**C15F1.1, Uncharacterized protein, Caenorhabditis elegans [Q9N5X8]**

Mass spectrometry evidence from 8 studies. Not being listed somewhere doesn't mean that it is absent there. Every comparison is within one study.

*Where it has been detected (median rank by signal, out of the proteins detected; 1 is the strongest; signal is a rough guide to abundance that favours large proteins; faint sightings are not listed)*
- whole organism: #2000 of 4800 (2 studies, 2000 to 2100)
- whole animal: #3200 of 5000 (3 studies, 2700 to 3400)
- young adult: #3500 of 5400 (1 study)

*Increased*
- UV-B (60 mJ/cm2, 6 h) vs mock treatment — whole L1 larvae of Caenorhabditis elegans (wild type N2) — 1.7x (n=5)
- UV-B (60 mJ/cm2, 6 h) vs mock treatment — whole L1 larvae of Caenorhabditis elegans lin-52(n771) mutants — 1.7x (n=5)

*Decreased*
- adult day 12 vs adult day 2, both control RNAi — whole adult Caenorhabditis elegans worms fed E. coli HT115 — 1.6x (n=5)
- cisplatin (300 ug/ml, 6 h) vs untreated, in sek-1 mutants — 1-day-old adult Caenorhabditis elegans sek-1 mutant worms — 1.3x (n=4)